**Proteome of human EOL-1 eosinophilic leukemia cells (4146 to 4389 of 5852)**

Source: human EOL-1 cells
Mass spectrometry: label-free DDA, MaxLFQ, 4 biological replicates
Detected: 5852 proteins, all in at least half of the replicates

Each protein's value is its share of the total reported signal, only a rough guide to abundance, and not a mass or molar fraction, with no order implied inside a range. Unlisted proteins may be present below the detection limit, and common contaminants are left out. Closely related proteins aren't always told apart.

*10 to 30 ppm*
ABL1 – Tyrosine-protein kinase ABL1 [P00519]
ABT1 – Activator of basal transcription 1 [Q9ULW3]
ACOX3 – Peroxisomal acyl-coenzyme A oxidase 3 [O15254]
ADO – 2-aminoethanethiol dioxygenase [Q96SZ5]
AFTPH – Aftiphilin [Q6ULP2]
AKAP11 – A-kinase anchor protein 11 [Q9UKA4]
ALG3 – Dol-P-Man:Man(5)GlcNAc(2)-PP-Dol alpha-1,3-mannosyltransferase [Q92685]
ALG8 – Dolichyl pyrophosphate Glc1Man9GlcNAc2 alpha-1,3-glucosyltransferase [Q9BVK2]
ALOX5AP – Arachidonate 5-lipoxygenase-activating protein [P20292]
ANKRD22 – Ankyrin repeat domain-containing protein 22 [Q5VYY1]
AOAH – Acyloxyacyl hydrolase [P28039]
AP1S1 – AP-1 complex subunit sigma-1A [P61966]
APOOL – MICOS complex subunit MIC27 [Q6UXV4]
ARFIP2 – Arfaptin-2 [P53365]
ARL6IP6 – ADP-ribosylation factor-like protein 6-interacting protein 6 [Q8N6S5]
ARL8A – ADP-ribosylation factor-like protein 8A [Q96BM9]
ATAD3B – ATPase family AAA domain-containing protein 3B [Q5T9A4]
ATE1 – Arginyl-tRNA--protein transferase 1 [O95260]
ATG13 – Autophagy-related protein 13 [O75143]
ATG5 – Autophagy protein 5 [Q9H1Y0]
ATG7 – Ubiquitin-like modifier-activating enzyme ATG7 [O95352]
ATP6AP1 – V-type proton ATPase subunit S1 [Q15904]
BCL11A – BCL11 transcription factor A [Q9H165]
BCL7C – B-cell CLL/lymphoma 7 protein family member C [Q8WUZ0]
BLOC1S2 – Biogenesis of lysosome-related organelles complex 1 subunit 2 [Q6QNY1]
BLOC1S3 – Biogenesis of lysosome-related organelles complex 1 subunit 3 [Q6QNY0]
BLOC1S4 – Biogenesis of lysosome-related organelles complex 1 subunit 4 [Q9NUP1]
BORCS6 – BLOC-1-related complex subunit 6 [Q96GS4]
CAPN2 – Calpain-2 catalytic subunit [P17655]
CCDC117 – Coiled-coil domain-containing protein 117 [Q8IWD4]
CCNH – Cyclin-H [P51946]
CD320 – CD320 antigen [Q9NPF0]
CDC20 – Cell division cycle protein 20 homolog [Q12834]
CDK2AP1/CDK2AP2 – Cyclin-dependent kinase 2-associated protein 1 [O14519]
CETN2 – Centrin-2 [P41208]
CHEK1 – Serine/threonine-protein kinase Chk1 [O14757]
CHMP3 – Charged multivesicular body protein 3 [Q9Y3E7]
CHUK – Inhibitor of nuclear factor kappa-B kinase subunit alpha [O15111]
CIAO2A – Cytosolic iron-sulfur assembly component 2A [Q9H5X1]
CLIP2 – CAP-Gly domain-containing linker protein 2 [Q9UDT6]
COG1 – Conserved oligomeric Golgi complex subunit 1 [Q8WTW3]
COQ3 – Ubiquinone biosynthesis O-methyltransferase, mitochondrial [Q9NZJ6]
COQ7 – NADPH-dependent 3-demethoxyubiquinone 3-hydroxylase, mitochondrial [Q99807]
COX8A – Cytochrome c oxidase subunit 8A, mitochondrial [P10176]
CPM – Carboxypeptidase M [P14384]
CPVL – Probable serine carboxypeptidase CPVL [Q9H3G5]
CRELD2 – Protein disulfide isomerase CRELD2 [Q6UXH1]
CWC25 – Pre-mRNA-splicing factor CWC25 homolog [Q9NXE8]
DCP2 – m7GpppN-mRNA hydrolase [Q8IU60]
DHX57 – Putative ATP-dependent RNA helicase DHX57 [Q6P158]
DIS3L – DIS3-like exonuclease 1 [Q8TF46]
DNAJC15 – DnaJ homolog subfamily C member 15 [Q9Y5T4]
DOK1 – Docking protein 1 [Q99704]
DPH2 – 2-(3-amino-3-carboxypropyl)histidine synthase subunit 2 [Q9BQC3]
DSN1 – Kinetochore-associated protein DSN1 homolog [Q9H410]
DTD1 – D-aminoacyl-tRNA deacylase 1 [Q8TEA8]
ECD – Protein ecdysoneless homolog [O95905]
ELP5 – Elongator complex protein 5 [Q8TE02]
ELP6 – Elongator complex protein 6 [Q0PNE2]
EMC3 – ER membrane protein complex subunit 3 [Q9P0I2]
EP300 – Histone acetyltransferase p300 [Q09472]
ERCC5 – DNA excision repair protein ERCC-5 [P28715]
FAAH – Fatty-acid amide hydrolase 1 [O00519]
FBXO30 – F-box only protein 30 [Q8TB52]
FGFR1OP2 – FGFR1 oncogene partner 2 [Q9NVK5]
FHL3 – Four and a half LIM domains protein 3 [Q13643]
FXN – Frataxin, mitochondrial [Q16595]
FYTTD1 – UAP56-interacting factor [Q96QD9]
GALT – Galactose-1-phosphate uridylyltransferase [P07902]
GAMT – Guanidinoacetate N-methyltransferase [Q14353]
GCAT – 2-amino-3-ketobutyrate coenzyme A ligase, mitochondrial [O75600]
GCHFR – GTP cyclohydrolase 1 feedback regulatory protein [P30047]
GEMIN2 – Gem-associated protein 2 [O14893]
GFM2 – Ribosome-releasing factor 2, mitochondrial [Q969S9]
GOLGA4 – Golgin subfamily A member 4 [Q13439]
GPATCH11 – G patch domain-containing protein 11 [Q8N954]
GPSM3 – G-protein-signaling modulator 3 [Q9Y4H4]
GTF2H1 – General transcription factor IIH subunit 1 [P32780]
HAUS1 – HAUS augmin-like complex subunit 1 [Q96CS2]
HAUS4 – HAUS augmin-like complex subunit 4 [Q9H6D7]
HINT3 – Adenosine 5'-monophosphoramidase HINT3 [Q9NQE9]
HLA-E – HLA class I histocompatibility antigen, alpha chain E [P13747]
HMCES – Abasic site processing protein HMCES [Q96FZ2]
HMG20B – SWI/SNF-related matrix-associated actin-dependent regulator of chromatin subfamily E member 1-related [Q9P0W2]
HMMR – Hyaluronan mediated motility receptor [O75330]
HPS3 – BLOC-2 complex member HPS3 [Q969F9]
HPS6 – BLOC-2 complex member HPS6 [Q86YV9]
HVCN1 – Voltage-gated hydrogen channel 1 [Q96D96]
IAH1 – Isoamyl acetate-hydrolyzing esterase 1 homolog [Q2TAA2]
IL17RA – Interleukin-17 receptor A [Q96F46]
INTS11 – Integrator complex subunit 11 [Q5TA45]
INTS12 – Integrator complex subunit 12 [Q96CB8]
INTS2 – Integrator complex subunit 2 [Q9H0H0]
IRAK1 – Interleukin-1 receptor-associated kinase 1 [P51617]
IRS2 – Insulin receptor substrate 2 [Q9Y4H2]
KDELR2 – ER lumen protein-retaining receptor 2 [P33947]
KLHDC4 – Kelch domain-containing protein 4 [Q8TBB5]
LAMTOR2 – Ragulator complex protein LAMTOR2 [Q9Y2Q5]
LAMTOR4 – Ragulator complex protein LAMTOR4 [Q0VGL1]
LENG9 – Leukocyte receptor cluster member 9 [Q96B70]
LGALS8 – Galectin-8 [O00214]
LPP – Lipoma-preferred partner [Q93052]
LRRC57 – Leucine-rich repeat-containing protein 57 [Q8N9N7]
LRRC8D – Volume-regulated anion channel subunit LRRC8D [Q7L1W4]
LYRM7 – Complex III assembly factor LYRM7 [Q5U5X0]
LYSMD2 – LysM and putative peptidoglycan-binding domain-containing protein 2 [Q8IV50]
MALSU1 – Mitochondrial assembly of ribosomal large subunit protein 1 [Q96EH3]
MBD4 – Methyl-CpG-binding domain protein 4 [O95243]
MECR – Enoyl-[acyl-carrier-protein] reductase, mitochondrial [Q9BV79]
MED18 – Mediator of RNA polymerase II transcription subunit 18 [Q9BUE0]
MED24 – Mediator of RNA polymerase II transcription subunit 24 [O75448]
MED25 – Mediator of RNA polymerase II transcription subunit 25 [Q71SY5]
MED27 – Mediator of RNA polymerase II transcription subunit 27 [Q6P2C8]
MEIS1 – Homeobox protein Meis1 [O00470]
METTL14 – N(6)-adenosine-methyltransferase non-catalytic subunit METTL14 [Q9HCE5]
MFSD1 – Lysosomal dipeptide transporter MFSD1 [Q9H3U5]
MICU2 – Calcium uptake protein 2, mitochondrial [Q8IYU8]
MIER1 – Mesoderm induction early response protein 1 [Q8N108]
MKLN1 – Muskelin [Q9UL63]
MPC2 – Mitochondrial pyruvate carrier 2 [O95563]
MRPL34 – Large ribosomal subunit protein bL34m [Q9BQ48]
MRPS11 – Small ribosomal subunit protein uS11m [P82912]
MTIF2 – Translation initiation factor IF-2, mitochondrial [P46199]
MTIF3 – Translation initiation factor IF-3, mitochondrial [Q9H2K0]
MTMR14 – Phosphatidylinositol-3,5-bisphosphate 3-phosphatase MTMR14 [Q8NCE2]
MTMR9 – Myotubularin-related protein 9 [Q96QG7]
MTRR – Methionine synthase reductase [Q9UBK8]
MVK – Mevalonate kinase [Q03426]
MYB – Transcriptional activator Myb [P10242]
MYO1E – Unconventional myosin-Ie [Q12965]
NAF1 – H/ACA ribonucleoprotein complex non-core subunit NAF1 [Q96HR8]
NCAPH2 – Condensin-2 complex subunit H2 [Q6IBW4]
NCEH1 – Neutral cholesterol ester hydrolase 1 [Q6PIU2]
NCKIPSD – NCK-interacting protein with SH3 domain [Q9NZQ3]
NPC1 – NPC intracellular cholesterol transporter 1 [O15118]
NPRL2 – GATOR1 complex protein NPRL2 [Q8WTW4]
NSMCE2 – E3 SUMO-protein ligase NSE2 [Q96MF7]
NSRP1 – Nuclear speckle splicing regulatory protein 1 [Q9H0G5]
NUDT15 – Nucleotide triphosphate diphosphatase NUDT15 [Q9NV35]
ODF2 – Outer dense fiber protein 2 [Q5BJF6]
ORMDL1 – ORM1-like protein 1 [Q9P0S3]
OSBPL1A – Oxysterol-binding protein-related protein 1 [Q9BXW6]
PACSIN3 – Protein kinase C and casein kinase substrate in neurons protein 3 [Q9UKS6]
PAG1 – Phosphoprotein associated with glycosphingolipid-enriched microdomains 1 [Q9NWQ8]
PARP4 – Protein mono-ADP-ribosyltransferase PARP4 [Q9UKK3]
PAXIP1 – PAX-interacting protein 1 [Q6ZW49]
PDCD2 – Programmed cell death protein 2 [Q16342]
PDCD2L – Programmed cell death protein 2-like [Q9BRP1]
PDPK1/PDPK2P – 3-phosphoinositide-dependent protein kinase 1 [O15530]
PHF8 – Histone lysine demethylase PHF8 [Q9UPP1]
PIGG – GPI ethanolamine phosphate transferase 2, catalytic subunit [Q5H8A4]
PIGU – GPI-anchor transamidase component PIGU [Q9H490]
PIK3R2 – Phosphatidylinositol 3-kinase regulatory subunit beta [O00459]
PIP4K2C – Phosphatidylinositol 5-phosphate 4-kinase type-2 gamma [Q8TBX8]
PISD – Phosphatidylserine decarboxylase proenzyme, mitochondrial [Q9UG56]
PLEKHA2 – Pleckstrin homology domain-containing family A member 2 [Q9HB19]
POGLUT3 – Protein O-glucosyltransferase 3 [Q7Z4H8]
POLR2L – DNA-directed RNA polymerases I, II, and III subunit RPABC5 [P62875]
PPP1R11 – E3 ubiquitin-protein ligase PPP1R11 [O60927]
PREPL – Prolyl endopeptidase-like [Q4J6C6]
PRKACA – cAMP-dependent protein kinase catalytic subunit alpha [P17612]
PRORP – Mitochondrial ribonuclease P catalytic subunit [O15091]
PTPN9 – Tyrosine-protein phosphatase non-receptor type 9 [P43378]
PTPRA – Receptor-type tyrosine-protein phosphatase alpha [P18433]
Q6ZSR9 – Uncharacterized protein FLJ45252
QPCTL – Glutaminyl-peptide cyclotransferase-like protein [Q9NXS2]
RAB8B – Ras-related protein Rab-8B [Q92930]
RABEPK – Rab9 effector protein with kelch motifs [Q7Z6M1]
RABGEF1 – Rab5 GDP/GTP exchange factor [Q9UJ41]
RALGAPA2 – Ral GTPase-activating protein subunit alpha-2 [Q2PPJ7]
RALGAPB – Ral GTPase-activating protein subunit beta [Q86X10]
RAMAC – RNA guanine-N7 methyltransferase activating subunit [Q9BTL3]
RBM15B – Putative RNA-binding protein 15B [Q8NDT2]
RGS19 – Regulator of G-protein signaling 19 [P49795]
RPL26L1 – Ribosomal protein uL24-like [Q9UNX3]
RPL37 – Large ribosomal subunit protein eL37 [P61927]
RPUSD4 – Pseudouridylate synthase RPUSD4, mitochondrial [Q96CM3]
RSBN1 – Lysine-specific demethylase 9 [Q5VWQ0]
S100A10 – Protein S100-A10 [P60903]
SDE2 – Splicing regulator SDE2 [Q6IQ49]
SDHAF4 – Succinate dehydrogenase assembly factor 4, mitochondrial [Q5VUM1]
SENP3 – Sentrin-specific protease 3 [Q9H4L4]
SGK3 – Serine/threonine-protein kinase Sgk3 [Q96BR1]
SHPK – Sedoheptulokinase [Q9UHJ6]
SHQ1 – Protein SHQ1 homolog [Q6PI26]
SIGMAR1 – Sigma non-opioid intracellular receptor 1 [Q99720]
SIRT6 – NAD-dependent protein deacylase sirtuin-6 [Q8N6T7]
SLC25A29 – Mitochondrial basic amino acids transporter [Q8N8R3]
SLC25A4 – ADP/ATP translocase 1 [P12235]
SLC7A1 – High affinity cationic amino acid transporter 1 [P30825]
SMG7 – Nonsense-mediated mRNA decay factor SMG7 [Q92540]
SORBS3 – Vinexin [O60504]
SPAG5 – Sperm-associated antigen 5 [Q96R06]
SPECC1L – Cytospin-A [Q69YQ0]
SPTY2D1 – Protein SPT2 homolog [Q68D10]
SRFBP1 – Serum response factor-binding protein 1 [Q8NEF9]
ST3GAL4 – CMP-N-acetylneuraminate-beta-galactosamide-alpha-2,3-sialyltransferase 4 [Q11206]
STAM2 – Signal transducing adapter molecule 2 [O75886]
STK39 – STE20/SPS1-related proline-alanine-rich protein kinase [Q9UEW8]
TAF5 – Transcription initiation factor TFIID subunit 5 [Q15542]
TAF6L – TAF6-like RNA polymerase II p300/CBP-associated factor-associated factor 65 kDa subunit 6L [Q9Y6J9]
TAMM41 – Phosphatidate cytidylyltransferase, mitochondrial [Q96BW9]
TBC1D2 – TBC1 domain family member 2A [Q9BYX2]
TBC1D24 – TBC1 domain family member 24 [Q9ULP9]
TEX30 – Testis-expressed protein 30 [Q5JUR7]
TFAP4 – Transcription factor AP-4 [Q01664]
TGS1 – Trimethylguanosine synthase [Q96RS0]
THG1L – Probable tRNA(His) guanylyltransferase [Q9NWX6]
TIMM29 – Mitochondrial import inner membrane translocase subunit Tim29 [Q9BSF4]
TJAP1 – Tight junction-associated protein 1 [Q5JTD0]
TMEM11 – Transmembrane protein 11, mitochondrial [P17152]
TMEM131 – Transmembrane protein 131 [Q92545]
TMEM160 – Transmembrane protein 160 [Q9NX00]
TMEM161A – Transmembrane protein 161A [Q9NX61]
TMEM209 – Transmembrane protein 209 [Q96SK2]
TMEM63A – Mechanosensitive cation channel TMEM63A [O94886]
TMEM87A – Transmembrane protein 87A [Q8NBN3]
TMEM97 – Sigma intracellular receptor 2 [Q5BJF2]
TMF1 – TATA element modulatory factor [P82094]
TMX4 – Thioredoxin-related transmembrane protein 4 [Q9H1E5]
TOR4A – Torsin-4A [Q9NXH8]
TRAPPC10 – Trafficking protein particle complex subunit 10 [P48553]
TREX1 – Three-prime repair exonuclease 1 [Q9NSU2]
TSSC4 – U5 small nuclear ribonucleoprotein TSSC4 [Q9Y5U2]
TTC39C – Tetratricopeptide repeat protein 39C [Q8N584]
UBE2B – Ubiquitin-conjugating enzyme E2 B [P63146]
UFSP2 – Ufm1-specific protease 2 [Q9NUQ7]
UIMC1 – BRCA1-A complex subunit RAP80 [Q96RL1]
UNC119B – Protein unc-119 homolog B [A6NIH7]
USE1 – Vesicle transport protein USE1 [Q9NZ43]
UVRAG – UV radiation resistance-associated gene protein [Q9P2Y5]
VAV2 – Guanine nucleotide exchange factor VAV2 [P52735]
VEZF1 – Vascular endothelial zinc finger 1 [Q14119]
VPS39 – Vam6/Vps39-like protein [Q96JC1]
VPS72 – Vacuolar protein sorting-associated protein 72 homolog [Q15906]
WDR89 – WD repeat-containing protein 89 [Q96FK6]
WIPI2 – WD repeat domain phosphoinositide-interacting protein 2 [Q9Y4P8]
YTHDF1 – YTH domain-containing family protein 1 [Q9BYJ9]
ZC3H7B – Zinc finger CCCH domain-containing protein 7B [Q9UGR2]
ZKSCAN1 – Zinc finger protein with KRAB and SCAN domains 1 [P17029]
ZNF24 – Zinc finger protein 24 [P17028]
ZNF280C – Zinc finger protein 280C [Q8ND82]
ZNHIT2 – Zinc finger HIT domain-containing protein 2 [Q9UHR6]
ZWILCH – Protein zwilch homolog [Q9H900]